Title: DG 18:0_16:0

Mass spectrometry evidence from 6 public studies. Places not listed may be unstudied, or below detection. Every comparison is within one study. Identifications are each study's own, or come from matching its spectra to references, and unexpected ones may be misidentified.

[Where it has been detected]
- A375 cells (Homo sapiens): 1 study
- MIA PaCa-2 cells (Homo sapiens): 1 study
- dorsolateral prefrontal cortex (Homo sapiens): 1 study
- adipocyte spheroids (Homo sapiens): 1 study
- bone marrow-derived macrophages (Mus musculus): 1 study

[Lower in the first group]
- bone marrow-derived macrophages from mice; LPS plus IFNγ vs untreated: 3.5-fold (n=4)
- primary human subcutaneous white preadipocytes expanded in culture and differentiated into adipocytes; 3 days after induction of differentiation vs preadipocytes: 2.6-fold (n=3)